## leuA (2-isopropylmalate synthase) in Escherichia coli

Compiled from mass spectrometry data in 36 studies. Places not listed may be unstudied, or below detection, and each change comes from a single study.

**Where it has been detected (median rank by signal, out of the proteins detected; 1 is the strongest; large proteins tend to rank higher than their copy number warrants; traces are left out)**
cultured cells [#240 of 1500 (29 studies, middle half 100 to 750)]
biofilm [#1400 of 2400 (1 study)]
cultured cells (Escherichia coli with Escherichia virus T7) [#1900 of 2700 (1 study)]

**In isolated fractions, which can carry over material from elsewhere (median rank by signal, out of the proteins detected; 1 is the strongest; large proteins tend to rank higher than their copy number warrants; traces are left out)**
culture medium (Escherichia phage lambda with Escherichia coli) [#130 of 1500 (1 study)]
cultured cells, OOPS interphase [#160 of 1100 (1 study)]
cultured cells, soluble fraction [#240 of 2100 (1 study)]
cultured cells, insoluble fraction [#470 of 2100 (1 study)]
cultured cells, soluble high molecular weight fraction [#520 of 1800 (1 study)]

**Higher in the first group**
uropathogenic Escherichia coli CFT073 cells grown in MOPS glucose minimal medium | aerobic vs anaerobic growth, wild type | 1.6x (n=3)
Escherichia coli K-12 MG1655 cells grown in Gutnick minimal medium and nitrogen-starved for 24 h | sdsR deletion vs wild type | 2x (n=3)
Escherichia coli K-12 MG1655 cells grown in Gutnick minimal medium and nitrogen-starved for 24 h | hfq deletion vs wild type | 2.9x (n=3)
Escherichia coli ATCC 25922 grown to early stationary phase in Mueller-Hinton broth | nitroxoline-resistant mutant M7 vs wild type | 7.9x (n=4)
Escherichia coli ATCC 25922 grown to early stationary phase in Mueller-Hinton broth | nitroxoline-resistant mutant M10 vs wild type | 2.5x (n=4)
Escherichia coli ATCC 25922 cells grown in LB to early stationary phase | corramycin (0.125x MIC) vs DMSO | 1.7x (n=4)
Escherichia coli BW25113 cells grown in M9 minimal medium | argR deletion vs wild type, both in glucose | 1.5x (n=3)
Escherichia coli BW25113 cells grown in M9 minimal medium | argR deletion vs wild type, both in glucose plus casamino acids | 3.6x (n=3)

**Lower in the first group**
Escherichia coli K-12 DH5α cells grown in M9LB medium | exponential phase vs lag phase | 2.1x (n=3)
Escherichia coli K-12 DH5α cells grown in M9LB medium | early stationary phase vs exponential phase | 2.3x (n=3)
OOPS interphase (protein-RNA adducts) from UV-cross-linked Escherichia coli K-12 DH5α cells grown in M9LB medium | exponential phase vs lag phase | 2.4x (n=3)
Escherichia coli K-12 MG1655 cultures | 5x rnpA49 amplification vs rnpA49 parent, both at 40 C | 1.4x (n=2)
Escherichia coli BW25113 cells grown in M9 minimal medium | glucose plus casamino acids vs glucose only, wild type | 170x (n=3)
Escherichia coli BW25113 cells grown in M9 minimal medium | glucose plus casamino acids vs glucose only, argR deletion | 58x (n=3)
Escherichia coli cells grown in M9 minimal medium | glucose plus casamino acids vs glucose only, strain LY177 | 13x (n=3)
Escherichia coli BW25113 cells grown in Mueller Hinton broth, stationary phase | tolC ybjP double deletion vs wild type, stationary phase | 1.6x (n=3)